## Small molecules identified in chili pepper (Capsicum annuum) fruit by positive-mode LC-MS/MS

Whole chili pepper fruits were extracted with ethanol and analysed by reversed-phase LC-MS/MS in positive ion mode. Names come from matching fragment spectra to reference libraries, so only a small set of library-covered compounds appears.

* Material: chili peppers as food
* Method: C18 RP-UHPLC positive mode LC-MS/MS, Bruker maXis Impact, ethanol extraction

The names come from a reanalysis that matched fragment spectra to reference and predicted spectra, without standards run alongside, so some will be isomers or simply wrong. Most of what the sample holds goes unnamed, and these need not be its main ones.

* Feruloylputrescine
* Isoschaftoside
* N6,N6,N6-Trimethyllysine
* Phenylalanine
* Tryptophan
* Tyrosine

Feruloylputrescine is a hydroxycinnamic acid amide common in Solanaceae. Isoschaftoside is a flavone C-glycoside, a class of compound known from pepper fruit.